Homo sapiens BCAS1 (Breast carcinoma-amplified sequence 1) [O75363]

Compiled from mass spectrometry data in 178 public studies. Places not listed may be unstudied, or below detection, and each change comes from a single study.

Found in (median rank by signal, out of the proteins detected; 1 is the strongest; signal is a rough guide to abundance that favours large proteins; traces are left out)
MCF7 and T47D cells [#88 of 7400 (1 study)]
mammary xenograft tumor (Homo sapiens with Mus musculus) [#110 of 8100 (1 study)]
motor cortex [#160 of 3000 (1 study)]
brainstem [#230 of 4000 (1 study)]
trigeminal ganglion [#180 of 2300 (1 study)]
colon goblet cells [#340 of 6800 (1 study)]
hippocampus [#320 of 4100 (4 studies, 180 to 1300)]
SK-BR-3 cells [#420 of 5600 (3 studies, 120 to 790)]
premotor cortex [#370 of 3700 (1 study)]
RERF-LC-KJ cells [#360 of 3300 (1 study)]
myotubes [#550 of 4800 (1 study)]
BT-474 cells [#630 of 5800 (4 studies, 92 to 2600)]
substantia nigra [#610 of 4800 (3 studies, 390 to 770)]
white matter [#420 of 2000 (6 studies, 190 to 760)]
medulla oblongata [#530 of 2900 (1 study)]
brain [#690 of 4700 (5 studies, 320 to 2100)]
nasal secretions [#410 of 1400 (1 study)]
transplanted colon organoids [#760 of 4700 (1 study)]
esophagus [#1000 of 5800 (3 studies, 600 to 2800)]
tear fluid [#690 of 2700 (6 studies, 350 to 1200)]
sensorimotor cortex [#770 of 3200 (1 study)]
MCF7-TR cells [#490 of 1300 (1 study)]
olfactory bulb [#790 of 3300 (1 study)]
bronchoalveolar lavage fluid [#530 of 1400 (2 studies, 440 to 610)]
frontal cortex [#880 of 3900 (4 studies, 330 to 1000)]
sural nerve [#440 of 920 (1 study)]
occipital cortex [#930 of 3800 (1 study)]
cerebellum [#930 of 3700 (5 studies, 850 to 2500)]
colon mucosa [#940 of 3700 (4 studies, 420 to 1400)]
dorsolateral prefrontal cortex [#830 of 2800 (1 study)]
cerebral cortex [#1200 of 5500 (5 studies, 160 to 1900)]
colon [#1100 of 4400 (6 studies, 500 to 1500)]
intestine [#780 of 2200 (1 study)]
glioblastoma tumor [#950 of 3100 (1 study)]
high-grade glioma [#1200 of 4600 (1 study)]
ocular surface [#690 of 1600 (1 study)]
nasal epithelium ALI culture [#1200 of 4300 (1 study)]
prefrontal cortex [#730 of 1600 (3 studies, 480 to 1000)]
colon organoids [#1600 of 7400 (1 study)]
HMy2.C1R cells [#1600 of 7700 (1 study)]
temporal lobe [#1200 of 3800 (1 study)]
tear fluid and conjunctival cells [#620 of 1100 (1 study)]
colorectal adenoma [#1400 of 5200 (2 studies, 880 to 1900)]
entorhinal cortex [#1400 of 4800 (1 study)]
middle temporal gyrus [#1200 of 3200 (1 study)]
cerebellar cortex [#800 of 1500 (1 study)]
KBM-7 cells [#1800 of 7500 (1 study)]
perirhinal cortex [#1500 of 4900 (1 study)]
nasal epithelium ALI culture (Homo sapiens with Severe acute respiratory syndrome coronavirus 2) [#1400 of 4300 (1 study)]
ileal surface epithelium [#720 of 1100 (1 study)]
CA1 region of hippocampus [#1700 of 5300 (1 study)]
parietal cortex [#1400 of 3700 (1 study)]
uterine fluid [#1100 of 2400 (1 study)]
RC-K8 cells [#2100 of 7800 (1 study)]
colorectal tumor [#2000 of 7000 (2 studies, 1400 to 2600)]
temporal cortex [#1700 of 4800 (2 studies, 510 to 2900)]
HT-29 cells [#2200 of 8000 (4 studies, 610 to 4200)]
midbrain organoids [#2000 of 6300 (1 study)]
OE19 cells [#1400 of 3200 (1 study)]
ileum [#1500 of 3500 (1 study)]
MFM223 and MDA-MB-231 cells [#2300 of 6900 (1 study)]
MCF7 cells [#2000 of 5000 (15 studies, middle half 1600 to 3000)]
prostate cancer organoids [#2400 of 7100 (1 study)]
urinary bladder [#2000 of 4600 (1 study)]
urine [#1300 of 2000 (1 study)]
bronchial epithelial cells [#1800 of 3700 (1 study)]
MDA-MB-415 cells [#1900 of 4000 (1 study)]
pancreatic ductal adenocarcinoma xenograft (Homo sapiens with Mus musculus) [#1600 of 2800 (1 study)]
prostate [#1600 of 2500 (3 studies, 1500 to 3600)]
HCCLM3 cells [#2600 of 5800 (1 study)]
honeycomb cyst airway [#2000 of 3500 (1 study)]
pancreatic stroma [#2500 of 5300 (1 study)]
keratinocytes [#2300 of 4300 (1 study)]
small airway [#1800 of 2600 (1 study)]
T2 cells [#2600 of 4700 (1 study)]
HPAC cells [#3000 of 6100 (1 study)]
OE33 cells [#2400 of 3700 (1 study)]
metastatic pancreatic ductal adenocarcinoma tumor [#3400 of 7000 (1 study)]
sperm [#3400 of 6800 (2 studies, 950 to 5800)]
rectal cancer [#2600 of 4000 (1 study)]
A549 cells (Homo sapiens with Simian adenovirus Y25 with Severe acute respiratory syndrome coronavirus 2) [#3300 of 6400 (1 study)]
glioblastoma [#3400 of 6400 (3 studies, 90 to 3900)]
mammary epithelial and breast cancer cell lines [#2800 of 4300 (1 study)]
A549 cells [#3800 of 7600 (4 studies, 2700 to 5100)]
exocrine pancreas parenchyma [#3500 of 5900 (1 study)]
OCI-Ly1 cells [#4200 of 7900 (1 study)]
Caco-2 cells [#3400 of 5200 (1 study)]
jejunal mucosa [#3900 of 6400 (1 study)]
lung [#5300 of 9800 (2 studies, 3700 to 6900)]
urothelial cells (Homo sapiens with BK polyomavirus) [#4800 of 7500 (1 study)]
urothelial cells [#4900 of 7500 (1 study)]
skin organoid epidermis [#4900 of 7100 (1 study)]

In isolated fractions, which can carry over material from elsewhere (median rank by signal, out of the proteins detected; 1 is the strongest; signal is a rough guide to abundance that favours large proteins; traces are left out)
hippocampus, RIPA buffer extract [#61 of 4200 (1 study)]
hippocampus, lysis buffer extract [#150 of 4300 (1 study)]
frontal cortex, sarkosyl-insoluble fraction [#76 of 720 (1 study)]
seminal plasma, extracellular vesicles [#180 of 2200 (1 study)]
brain, sarkosyl-insoluble fraction [#200 of 2500 (1 study)]
spinal cord, synaptoneurosomes [#330 of 5500 (1 study)]
hippocampus, extracellular vesicles [#150 of 870 (1 study)]
brain white matter, myelin [#350 of 4600 (1 study)]
prefrontal cortex, extracellular vesicles [#160 of 820 (1 study)]
caudate nucleus, extracellular vesicles [#180 of 840 (1 study)]
cerebral cortex, synaptoneurosomes [#470 of 5400 (1 study)]
white matter, extracellular vesicles [#480 of 3500 (1 study)]
frontal cortex, aggregate-depleted supernatant [#340 of 1500 (1 study)]
Brodmann area 39 cortex, sarkosyl-insoluble fraction [#360 of 1200 (1 study)]
angular gyrus, sarkosyl-insoluble fraction [#730 of 4000 (1 study)]
retina, lysis buffer extract [#800 of 4400 (1 study)]
SK-BR-3 cells, membranes [#720 of 2500 (1 study)]

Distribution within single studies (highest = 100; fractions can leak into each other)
SK-BR-3 cells 100, LCC2 cells 39, MCF7 cells 15, HCC1954 cells 11, down to HCC1187 cells 9
HCC1419 cells 100, MCF7 cells 8, HCC38 cells 7, BT-20 cells 7, down to SUM149PT cells 5
SUM185PE cells 100, HCC1937 cells 16, MDA-MB-468 cells 12, MDA-MB-453 cells 12, down to HCC2157 cells 10
HT-29 cells 100, induced pluripotent stem cells 3, RKO cells 3
SK-BR-3 cells membranes 100
HuH-1 cells 100, PLC/PRF/5 cells 74, HuH-6 cells 4, Hep3B cells 4, down to SNU-387 cells 1
MCF7 cells 100, K562 cells 4
HuH-1 cells 100, PLC/PRF/5 cells 74, Huh-6 cells 4, Hep3B cells 4, down to PH5CM-LTb1 cells 1

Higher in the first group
human A431 epidermoid carcinoma cells | gefitinib (24 h) vs untreated, both with control siRNA | 1.5× (n=3)
human A431 epidermoid carcinoma cells | gefitinib (48 h) vs untreated, both with control siRNA | 3.7× (n=3)
human A431 epidermoid carcinoma cells | gefitinib (48 h) vs untreated, both with BCL6 siRNA | 2.1× (n=3)
human A549 lung adenocarcinoma cells | bleomycin (60 ug/mL, 72 h) vs DMSO control | 1.6× (n=5)
extracellular vesicles isolated from human amniotic fluid | term vs second trimester gestation | 3.2× (n=6)
primary B cells isolated from human peripheral blood and cultured | EBV infection (2 days) vs uninfected | 1.5× (n=3)
primary B cells isolated from human peripheral blood and cultured | EBV infection (14 days) vs uninfected | 1.7× (n=3)
primary B cells isolated from human peripheral blood and cultured | EBV infection (28 days) vs uninfected | 3.9× (n=3)
differentiated epithelial cells of human colon organoids grown in vitro vs stem cells of human colon organoids grown in vitro | differentiated cells vs stem cells | 6.6× (n=3)
goblet cells of human colon organoids grown in vitro vs stem cells of human colon organoids grown in vitro | goblet cells vs stem cells | 4.5× (n=3)
human colorectal cancer patient-derived organoid cells | IKKα knockout vs wild type | quantified only in IKKα knockout (n=3)
microdissected parenchymal regions of pancreas from pancreatic ductal adenocarcinoma patients | neoplastic parenchyma vs histologically healthy acinar parenchyma | 3.2× (n=9)
frontal cortex tissue homogenates from human donors | cerebral amyloid angiopathy vs non-demented controls (Braak 0-3) | 1.5× (n=5)
human HT-29 colorectal adenocarcinoma cells | 25 µM mitragynine (24 h) vs DMSO vehicle | 1.9× (n=5)
human HT-29 colorectal adenocarcinoma cells | 50 µM mitragynine (24 h) vs DMSO vehicle | 2.3× (n=5)
human MCF7 breast cancer cells | CDS2 knockout vs control sgRNA | 1.6× (n=4)
human MCF7 breast cancer cells | STARD7 shRNA knockdown vs control shRNA | 2.2× (n=3)
human MCF7 breast cancer cells | long-term estrogen-deprived (LTED) vs parental, both serum-starved and unstimulated | quantified only in LTED 0 min (n=3)
human MCF7 breast cancer cells | tamoxifen-resistant (TAMR) vs parental, both serum-starved and unstimulated | quantified only in TAMR 0 min (n=3)
human MCF7 breast cancer cells | long-term estrogen-deprived (LTED) cells in their own estrogen-free medium vs parental cells in normal medium | quantified only in LTED (n=3)
human MCF7 breast cancer cells | tamoxifen-resistant (TAMR) cells with 4-hydroxytamoxifen vs parental cells in normal medium | quantified only in TAMR (n=3)
human MCF7 breast cancer cells | long-term estrogen deprivation vs parental regular medium | 8.6× (n=3)
human MCF7 breast cancer cells | fulvestrant (15 days) vs untreated | quantified only in fulvestrant (n=3)
primary human myotubes differentiated in culture from skeletal muscle myoblasts in serum-free medium | day 10 vs day 1 of differentiation, without IGF1 | 1.7× (n=4)
primary human myotubes differentiated in culture from skeletal muscle myoblasts in serum-free medium | day 10 vs day 1 of differentiation, with IGF1 | 1.8× (n=4)
conditioned medium of immortalized Duchenne muscular dystrophy human myotubes | TGFb1 (20 ng/ml, 5 h) vs untreated, both with SETDB1 knockdown | 6.1× (n=3)
human PANC-1 pancreatic cancer cells | RMC-7977 (24 h) vs DMSO | 2.6× (n=3)
human PANC-1 pancreatic cancer cells | RMC-7977 (168 h) vs DMSO | 5.3× (n=3)
human PaTu-8902 pancreatic cancer cells | 500 nM brequinar (7 days) vs DMSO | 1.5× (n=3)
human SKOV3-IP1 ovarian cancer cells | 500 nM decitabine vs untreated | 12× (n=3)

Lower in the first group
human A549 lung carcinoma cells | cisplatin vs dimethylformamide vehicle | 1.8× (n=5)
human A549 lung epithelial cells carrying an ISG15-promoter Renilla reporter (AIR cells) | IFN-beta deltaS13 10x vs mock | 2× (n=3)
human A549-ACE2 cells | SARS-CoV-2 infection (24 h) vs uninfected | 1.3× (n=2)
human Calu-3 lung adenocarcinoma cells | ancestral SARS-CoV-2 (3 days) vs UV-inactivated ancestral virus | 1.4× (n=3)
human Calu-3 lung adenocarcinoma cells | ancestral SARS-CoV-2 (3 days) vs not infected | 1.6× (n=3)
human Calu-3 lung adenocarcinoma cells | alpha variant SARS-CoV-2 (3 days) vs not infected | 2× (n=3)
extracellular vesicles isolated from the interstitium of human colon tissue | colon tumour vs non-tumour mucosa | 4.4× (n=10)
colorectal carcinoma tissue vs colorectal adenoma tissue | colorectal cancer vs adenoma | 2× (n=30)
early-stage non-small cell lung cancer tumours | squamous cell carcinoma vs adenocarcinoma | 1.5× (n=32)
early-stage non-small cell lung cancer tumours | large cell carcinoma vs adenocarcinoma | 1.7× (n=22)
early-stage non-small cell lung cancer tumours | large cell neuroendocrine carcinoma vs adenocarcinoma | 2.3× (n=10)
human MCF-7 breast cancer cells | Melbourne Medium vs conventional DMEM, both in 2D culture | 8.5× (n=4)
human SK-BR-3 breast cancer cells | lapatinib plus human serum vs lapatinib alone | 1.9× (n=2)

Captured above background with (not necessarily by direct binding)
lysosome immunoprecipitates (LysoIP, HA-tagged) from patient-derived glioblastoma stem-like cells vs FLAG-tag control immunoprecipitates from patient-derived glioblastoma stem-like cells | HA lysosome IP vs FLAG control IP, both mepazine-treated | 4× (n=4)

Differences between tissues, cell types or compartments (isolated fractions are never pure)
extracellular vesicles isolated by density gradient from postmortem brain tissue of individuals with Alzheimer's disease | density fraction 4 (endo-lysosomal-enriched EVs) vs fraction 1 (plasma membrane-enriched EVs) | 5.1× lower (n=8)
extracellular vesicles isolated by density gradient from postmortem brain tissue of individuals with Alzheimer's disease | density fraction 7 (mitochondria-enriched EVs) vs fraction 4 (endo-lysosomal-enriched EVs) | 2× lower (n=8)
extracellular vesicles isolated by density gradient from postmortem brain tissue of individuals with Alzheimer's disease | density fraction 8 vs fraction 1 | 7.6× lower (n=5)
cortical brain tissue of healthy adult humans | isolated cerebral vessels vs bulk cortical tissue | 40× lower (n=4)
Homo sapiens | HT-29 cells vs iPSCs | 29× higher (n=3)
Homo sapiens | MCF-7 vs HEK293 cells | 26× higher (n=3)
laser-microdissected formalin-fixed post-mortem human brain tissue | white matter vs cortex in control brain | 21× higher (n=3)

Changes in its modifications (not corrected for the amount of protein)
S386 phosphorylation (O75363): human BT-474 cells | 10% serum (10 min) vs untreated | 17× lower (n=4)
S399 phosphorylation (O75363): human BT-474 cells | 10% serum (10 min) vs untreated | 2.6× higher (n=4)
S552 phosphorylation (O75363): human BT-474 cells | 10% serum (10 min) vs untreated | 2.2× lower (n=4)
T150 phosphorylation (O75363): human BT-474 cells | 10% serum (10 min) vs untreated | 12× lower (n=4)
T153 phosphorylation (O75363): human BT-474 cells | 10% serum (10 min) vs untreated | 5.9× higher (n=4)